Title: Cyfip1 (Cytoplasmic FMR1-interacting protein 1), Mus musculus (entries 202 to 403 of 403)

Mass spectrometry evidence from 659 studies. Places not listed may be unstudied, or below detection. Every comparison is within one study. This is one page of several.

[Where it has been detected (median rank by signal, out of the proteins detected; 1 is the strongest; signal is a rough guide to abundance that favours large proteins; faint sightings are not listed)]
• Hepa 1-6 cells	no. 2100 of 7800 (1 study)
• dentate gyrus granule cell layer	no. 1500 of 3700 (1 study)
• Neuro-2a cells	no. 2000 of 6900 (3 studies, 1500 to 2200)
• epididymal white adipose tissue	no. 1800 of 5500 (4 studies, 1400 to 2200)
• lymph node fibroblastic reticular cells	no. 1300 of 2800 (1 study)
• right atrium	no. 1800 of 5500 (2 studies, 1700 to 1900)
• pancreatic cancer organoids	no. 1800 of 5100 (1 study)
• E0771 cells	no. 1900 of 6000 (1 study)
• hippocampal CA pyramidal cell layer	no. 1500 of 3800 (1 study)
• liver	no. 1800 of 5200 (70 studies, middle half 1400 to 2300)
• spermatogonia	no. 1900 of 5900 (2 studies, 1800 to 2000)
• TtT/GF cells	no. 1100 of 2000 (1 study)
• cortico-hippocampal neurons	no. 1500 of 3800 (1 study)
• back skin dermis	no. 1100 of 1900 (1 study)
• heart	no. 1700 of 4500 (17 studies, middle half 1300 to 2300)
• peripheral nerve	no. 1400 of 2900 (1 study)
• AML12 cells	no. 1600 of 4100 (3 studies, 850 to 1700)
• pancreatic epithelial cells	no. 1900 of 5400 (1 study)
• spinal cord	no. 1500 of 3300 (5 studies, 630 to 2300)
• small cell lung cancer cells	no. 1900 of 5700 (1 study)
• hematopoietic progenitor cells	no. 2100 of 6600 (1 study)
• synovial fluid	no. 1100 of 2000 (1 study)
• ventral tegmental area	no. 1500 of 3200 (1 study)
• brown adipose tissue	no. 1800 of 4700 (8 studies, middle half 1700 to 2000)
• granulosa cells	no. 1500 of 3200 (1 study)
• muscle	no. 1600 of 3500 (1 study)
• left atrium	no. 2000 of 5300 (2 studies, 1800 to 2100)
• neocortex	no. 2000 of 5100 (1 study)
• B cells	no. 2200 of 6800 (2 studies, 1500 to 3000)
• type II pneumocytes	no. 1100 of 1600 (1 study)
• cortical cultures	no. 1800 of 4200 (1 study)
• kidney abscess (Mus musculus with Staphylococcus aureus)	no. 1300 of 2100 (1 study)
• Hoxb8-derived neutrophils	no. 1700 of 3900 (1 study)
• mast cells	no. 2300 of 6600 (1 study)
• cortical cultures (Mus musculus with Human alphaherpesvirus 1)	no. 1800 of 4100 (1 study)
• monocytic MDSCs	no. 1200 of 1900 (1 study)
• Ba/F3 cells	no. 2000 of 4900 (3 studies, 1600 to 2400)
• bone marrow neutrophils	no. 1700 of 3700 (4 studies, 320 to 2400)
• testis	no. 2200 of 5900 (7 studies, 670 to 2800)
• kidney medullary cells	no. 1900 of 4200 (1 study)
• cardiomyocytes	no. 2200 of 5800 (2 studies, 1200 to 3100)
• Th2 cells	no. 2400 of 7200 (2 studies, 930 to 4000)
• spleen B cells	no. 2300 of 5900 (2 studies, 890 to 3600)
• cortical neurons	no. 2200 of 5500 (7 studies, 1600 to 3100)
• Paneth cells	no. 2000 of 4600 (1 study)
• blood progenitor cells	no. 2800 of 8300 (1 study)
• abscess interface (Mus musculus with Staphylococcus aureus)	no. 1500 of 2200 (1 study)
• Y1 cells	no. 1900 of 3400 (1 study)
• Paneth cells (Mus musculus with Salmonella enterica)	no. 2200 of 4600 (1 study)
• cultured hippocampal neurons	no. 2200 of 4400 (1 study)
• brainstem	no. 2400 of 5000 (2 studies, 2200 to 2500)
• sperm	no. 2300 of 4600 (2 studies, 1400 to 3200)
• γδT17 cells	no. 2700 of 6100 (1 study)
• CD8+ T cells	no. 2900 of 7400 (6 studies, 610 to 3900)
• right ventricle	no. 2400 of 4900 (3 studies, 2200 to 2500)
• skeletal muscle	no. 2300 of 4600 (5 studies, 1700 to 2700)
• quadriceps muscle	no. 2300 of 4200 (2 studies, 1400 to 3100)
• T cells	no. 2400 of 4500 (2 studies, 980 to 3800)
• left ventricle	no. 2500 of 4900 (4 studies, 2200 to 3100)
• spermatocytes	no. 3000 of 7000 (1 study)
• retina	no. 3000 of 6700 (4 studies, 1900 to 4800)
• CGR8 cells	no. 2800 of 6000 (1 study)
• kidney tubules	no. 2900 of 6100 (2 studies, 2600 to 3200)
• mixed forebrain culture	no. 2100 of 3300 (1 study)
• calvaria	no. 2600 of 4600 (1 study)
• prostate	no. 2100 of 3100 (2 studies, 2000 to 2200)
• soleus muscle	no. 2700 of 4900 (4 studies, 2700 to 2900)
• marginal zone B cells	no. 2800 of 4900 (1 study)
• splenic marginal zone B cells	no. 2800 of 4900 (1 study)
• blood basophils	no. 2500 of 3700 (1 study)
• primary neurons	no. 4000 of 9200 (1 study)
• pancreatic islets	no. 3300 of 5900 (5 studies, 1500 to 3900)
• gastrocnemius muscle	no. 2900 of 4300 (2 studies, 2200 to 3600)
• neural retina	no. 3500 of 6200 (2 studies, 3100 to 3900)
• forearm bone	no. 3600 of 6400 (1 study)
• femur	no. 3600 of 6200 (1 study)
• forebrain excitatory neurons	no. 3200 of 4700 (1 study)
• Hoxb8 progenitor cells	no. 3200 of 4800 (1 study)
• pelvis	no. 3800 of 6100 (1 study)
• CD4+ T cells	no. 4200 of 7100 (5 studies, 2800 to 4800)
• lymph node T cells	no. 4200 of 7000 (1 study)
• round spermatids	no. 4800 of 7000 (1 study)

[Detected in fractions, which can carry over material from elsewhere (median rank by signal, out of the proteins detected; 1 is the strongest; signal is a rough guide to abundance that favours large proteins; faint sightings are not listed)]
• dermal microvascular endothelial cells, extracellular vesicles	no. 42 of 3300 (1 study)
• HCA1 hepatocellular carcinoma cells, extracellular vesicles	no. 49 of 560 (1 study)
• COPI vesicles	no. 56 of 560 (1 study)
• embryonic fibroblasts, chromatin gradient fraction 4	no. 110 of 1900 (1 study)
• embryonic fibroblasts, chromatin gradient fraction 3	no. 91 of 990 (1 study)
• 4T1 cells, small extracellular vesicles	no. 220 of 3300 (2 studies, 140 to 310)
• lung, extracellular vesicles	no. 210 of 2600 (1 study)
• primary myoblasts, cytoplasm	no. 340 of 3800 (1 study)
• 4T1 cells, microvesicles	no. 120 of 460 (1 study)
• striatum, synaptosomes	no. 520 of 7800 (1 study)
• J774 macrophages, light membranes	no. 330 of 3100 (1 study)
• 4T1 cells, big extracellular vesicles	no. 150 of 620 (1 study)
• brain endothelial cells, extracellular vesicles	no. 440 of 4900 (1 study)
• MH-S cells, extracellular vesicles	no. 430 of 4300 (1 study)
• brain, membranes	no. 440 of 3900 (3 studies, 240 to 630)
• 4T1 cells, extracellular vesicles	no. 250 of 1100 (1 study)
• SCLC cells, extracellular vesicles	no. 360 of 2300 (1 study)
• MC3T3-E1 cells, matrix vesicles	no. 310 of 1600 (1 study)
• brain, synaptic vesicles	no. 430 of 3100 (1 study)
• intestinal organoids, mitochondria	no. 410 of 2700 (1 study)
• bone marrow, cytoplasm	no. 690 of 7300 (1 study)
• lung, nuclear extract	no. 740 of 7400 (1 study)
• brain, extracellular vesicles	no. 530 of 3700 (1 study)
• pancreas, soluble fraction	no. 620 of 4000 (1 study)
• hippocampus, synaptosomes	no. 570 of 3100 (5 studies, 280 to 1400)
• embryonic fibroblasts, chromatin gradient fraction 2	no. 460 of 1900 (1 study)
• hippocampus, FACS-sorted mossy fiber synaptosomes	no. 550 of 2400 (1 study)
• brain microvessels, microvascular fragments	no. 1100 of 9100 (1 study)
• cortical neurons, membranes	no. 520 of 1900 (1 study)
• C2C12 cells, cytoplasm	no. 1000 of 6900 (1 study)
• E0771 LM2 cells, plasma membrane	no. 700 of 3300 (1 study)
• embryonic fibroblasts, membranes	no. 760 of 3700 (1 study)
• embryonic stem cells, nuclear extract	no. 720 of 3200 (2 studies, 540 to 900)
• RAW264.7 cells, phagosomes	no. 690 of 2800 (1 study)
• cerebral cortex, synaptoneurosomes	no. 1300 of 8600 (1 study)
• stem cells, chromatin	no. 940 of 4600 (1 study)
• astrocytes, culture medium	no. 830 of 3400 (1 study)
• embryonic stem cells, nucleus	no. 930 of 4200 (1 study)
• GT1-7 cells, mitochondria	no. 860 of 3400 (1 study)
• pancreatic cancer cells, culture medium	no. 780 of 2800 (1 study)
• liver, cytoplasm	no. 1300 of 6600 (1 study)
• bone marrow, membranes	no. 1500 of 8500 (1 study)
• pluripotent stem cells, chromatin	no. 1200 of 5600 (1 study)
• GT1-7 cells, light organelle pellet	no. 940 of 3500 (1 study)
• epiblast stem cells, chromatin	no. 1100 of 4000 (1 study)
• small intestinal epithelial cells, cytosol	no. 1300 of 4900 (1 study)
• brown adipose tissue, mitochondria	no. 1200 of 4300 (1 study)
• cerebral cortex, synaptosomes	no. 1700 of 8100 (1 study)
• hippocampus, cytosol	no. 1700 of 7800 (1 study)
• heart, membranes	no. 1400 of 4900 (1 study)
• heart left ventricle, soluble fraction	no. 1600 of 5500 (1 study)
• gonadal white adipocytes, culture medium	no. 1900 of 6900 (1 study)
• cerebral cortex, cytosol	no. 2300 of 8200 (1 study)

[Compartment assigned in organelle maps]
• plasma membrane (UniProt gives cytoplasm and perinuclear region)	E14TG2a cells

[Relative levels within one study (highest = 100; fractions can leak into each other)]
• right atrium 100, left atrium 86, right ventricle 57, left ventricle 48
• glomerular endothelial cells 100, mesangial cells 73, podocytes 36
• microglia 100, cultured microglia 66, BV-2 cells 9
• brain 100, lung 92, spleen 71, bone marrow 58, down to heart 11
• fractions of 4T1 cells: small extracellular vesicles 100, large extracellular vesicles 63, 2800 g pellet 46, blebbisomes 41, down to motile vesicles 36

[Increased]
• MYCi361 vs untreated, both activated, in primary B cells from mouse lymph nodes: 1.5x (n=3)
• mTOR inhibitor (5 days) vs normal E4.5, in single pre-implantation mouse embryos: 1.8x (n=4)
• Compound 27 Elovl1 inhibitor (7 days) vs vehicle, in membrane fraction of bone marrow cells from INR leukemic mice co-cultured with bone marrow endothelial cells: 2.4x (n=3)
• leukemia with heterozygous mutant IL7R vs control pro/pre-B cells, in sorted CD45-intermediate B220-intermediate IgM-negative pro- and pre-B cell precursors from bone marrow of mice: 4.3x (n=3)
• leukemia with homozygous mutant IL7R vs control pro/pre-B cells, in sorted CD45-intermediate B220-intermediate IgM-negative pro- and pre-B cell precursors from bone marrow of mice: 2.6x (n=3)
• 4 weeks vs 1 week of age, in brain of C57BL/6J mice: 1.6x (n=9)
• PD184352 (2 uM) vs no inhibitor, both GP33-stimulated for 24 h, in CD8 T cells sorted from lymph nodes of P14 TCR-transgenic mice after in vitro peptide stimulation: 1.9x (n=3)
• lysolecithin lesion at 14 dpi vs no injection, in corpus callosum of mice: 1.6x (n=5)
• day 4 neutrophils vs day 0 progenitors, control cells, in neutrophils differentiated from mouse Hoxb8 cells for 4 days vs mouse Hoxb8 cell-derived progenitors, before differentiation: 3.3x (n=3)
• Pam3CSK4 (100 ng/mL, 6 h) vs untreated, in immortalized bone-marrow-derived macrophages from mice: 1.7x (n=3)
• Pam3CSK4 priming then transfected Kdo2-lipid A vs untreated, in immortalized bone-marrow-derived macrophages from mice: 1.7x (n=3)
• Pam3CSK4 priming then transfected lipid IVa vs untreated, in immortalized bone-marrow-derived macrophages from mice: 1.6x (n=3)
• unilateral ureteral obstruction vs sham operation, in kidney of adult mice: 8.2x (n=5)
• hepatocyte-specific Atg7 knockout vs control, in cytoplasmic fraction of livers from 3-month-old C57BL/6 mice: 1.8x
• Maea conditional knockout (Vav1-Cre) vs wild type, in sorted blood reticulocytes of mice: 1.6x (n=2)
• Pkp2 conditional knockout vs control, in right ventricle of mice: 1.3x (n=5)
• high-fat diet, L-NAME and chronic hypoxia vs standard chow diet, in right ventricle of adult mice: 1.6x (n=4)
• 4 weeks vs 1 week of age, in spleen of C57BL/6J mice: 1.5x (n=10)
• human aromatase overexpression (AROM+) vs wild type, in testis of 11-month-old male mice: 2x (n=3)
• NHWD870 (4 mg/kg, 3 weeks) vs untreated, in testis of six-week-old male C57 mice: 1.3x (n=3)

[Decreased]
• trametinib plus nintedanib (7 days) vs untreated, in secreted proteins in concentrated culture supernatant of mouse 9091 pancreatic cancer cells: 1.6x (n=3)
• high-fat diet vs regular chow diet, 6 months, in aorta of Ldlr-deficient mice: 1.8x (n=4)
• activated vs naive, in primary B cells from mouse lymph nodes: 5.3x (n=3)
• LPS and IL-4 (24 h) vs naive, in CD19+ B cells sorted from lymph nodes of adult C57BL/6 mice: 1.5x (n=3)
• anti-CD40 (40 h) vs naive, in B cells purified from lymph nodes of adult C57BL/6 mice: 3.1x (n=3)
• anti-CD40 + IL-4 (40 h) vs naive, in B cells purified from lymph nodes of adult C57BL/6 mice: 3.6x (n=3)
• anti-IgM + IL-4 (40 h) vs naive, in B cells purified from lymph nodes of adult C57BL/6 mice: 3.4x (n=3)
• wild-type C. rodentium-attached cells (6 dpi) vs uninfected, in EpCAM+ colonic epithelial cells sorted from distal colon of C57BL/6 mice: 2.1x (n=3)
• CRM12 C. rodentium-attached cells (6 dpi) vs uninfected, in EpCAM+ colonic epithelial cells sorted from distal colon of C57BL/6 mice: 2.1x (n=3)
• CYLD-deficient vs wild-type, day 4 of reprogramming, in mouse embryonic fibroblasts and early iPSC colonies during reprogramming with Yamanaka factors: 1.5x (n=3)
• 48 h of epiblast-like cell induction vs untreated, in mouse embryonic stem cells (E14TG2a) differentiated towards epiblast-like cells: 1.5x (n=4)
• 72 h of epiblast-like cell induction vs untreated, in mouse embryonic stem cells (E14TG2a) differentiated towards epiblast-like cells: 1.5x (n=4)
• LPS (6 h) vs untreated, in MARCKS knockout cells, in immortalized mouse macrophages with CRISPR MARCKS knockout: 1.5x (n=3)
• wild-type Citrobacter rodentium infection vs uninfected, in intestinal epithelial cells isolated from the colon of mice: 1.7x (n=2)
• IL-4 vs untreated, in cultured primary mouse mast cells: 1.6x (n=4)
• APP NL-G-F knock-in vs wild type, 12 months old, in CD11b-positive microglia isolated from cerebrum of mice: 1.6x (n=3)

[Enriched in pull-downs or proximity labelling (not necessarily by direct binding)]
• astrocyte TurboID endfoot pull-down vs tdTomato control pull-down, both LPS-injected, in streptavidin pull-downs of biotinylated proteins from isolated cortical blood vessels of adult mice with astrocyte-specific AAV expression: quantified only in TurboID LPS (n=3)
• GST-VASP-EVH1 pull-down without inhibitor vs with EVH1 inhibitor ProM, in GST-VASP-EVH1 pull-downs from lysates of immature bone marrow-derived dendritic cells (GM-CSF differentiated) of mice: 15x (n=2)
• TurboID-expressing cells vs untransduced cells, both with biotin and PBS, in streptavidin pull-downs of biotinylated proteins from BV-2 mouse microglia expressing TurboID alone vs streptavidin pull-downs of biotinylated proteins from untransduced BV-2 mouse microglia: quantified only in TurboID PBS (n=3)
• IRSp53-GFP pull-down vs GFP alone, both untreated, in anti-GFP pull-downs from mouse CAD cells: 25x (n=5)
• B2 SINE 5' fragment RNA pull-down vs biotin-only pull-down, in sciatic nerve axoplasm of mice, pulled down with biotinylated RNA: 3.3x (n=3)
• B2 SINE 3' fragment RNA pull-down vs biotin-only pull-down, in sciatic nerve axoplasm of mice, pulled down with biotinylated RNA: 2.5x (n=3)

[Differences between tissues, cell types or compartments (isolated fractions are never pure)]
• MoVes vs small EVs, in extracellular vesicles from mouse 4T1 breast cancer cells: 2.5x lower (n=3)
• MoVes vs large EVs, in extracellular vesicles from mouse 4T1 breast cancer cells: 2x lower (n=3)
• isolated brain endothelial cells vs full brain tissue, in Mus musculus: 1.9x higher (n=4)
• cerebellum vs hippocampus, males, in Mus musculus synaptic membranes: 3.2x higher (n=4)
• GFP-positive interneurons vs GFP-negative cells, both from sham mice, in Mus musculus: 5.5x lower (n=6)
• GFP-positive interneurons vs GFP-negative cells, both sham, in Mus musculus: 5x lower (n=6)
• kidney vs brain, in Mus musculus: 1.4x lower (n=2)
• left atrium vs left ventricle, in heart tissue of mice: 1.8x higher (n=3)
• lung vs liver, ZT7, in Mus musculus nuclear extract: 2.7x higher (n=3)
• sorted mast cells vs total peritoneal exudate cells, in Mus musculus: 1.7x lower (n=6)
• podocytes vs endothelial cells, in Mus musculus: 2.8x lower (n=5)
• right atrium vs right ventricle, in heart tissue of mice: 1.7x higher (n=3)
• TIS vs parental cell lysate, in Mus musculus T-cell blasts: 26x higher (n=3)
• TIS vs parental cell lysate, in Mus musculus T-cell blasts: 14x higher (n=3)
• exosomes vs parental cell lysate, in Mus musculus T-cell blasts: 11x higher (n=3)
• tendon vs central muscle, in soleus muscle of mice, dissected into parts: 5.5x higher (n=4)
• tendon vs muscle-tendon junction, in soleus muscle of mice, dissected into parts: 2.2x higher (n=4)

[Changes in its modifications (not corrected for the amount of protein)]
• T1234 phosphorylation (Q7TMB8): 32 °C vs 37 °C, both in 350 mOsm/l medium, in quiescent primary lung fibroblasts from mice, grown to confluence in culture: 1.5x lower (n=2)
• Y108 phosphotyrosine (Q7TMB8): Fgfr2 lacking exon 18 vs full-length Fgfr2, in mouse NMuMG mammary epithelial cells stably expressing the indicated construct: 2.5x lower (n=3)